Glutamyl-S-allylcysteine

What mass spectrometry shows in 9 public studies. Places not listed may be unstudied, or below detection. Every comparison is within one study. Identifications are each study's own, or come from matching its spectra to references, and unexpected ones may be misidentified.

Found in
  onion (Allium cepa)	1 study
  several tissues (Allium macrostemon)	1 study
  bulb (Allium sativum)	1 study
  beef jerky (Bos taurus)	1 study
  sausage (Bos taurus with Sus scrofa)	1 study
  teriyaki sauce (microbial community)	1 study
  hot pepper sauce (food fermentation metagenome)	1 study
  Spanish rice (food metagenome)	1 study
  food (various food source organisms)	1 study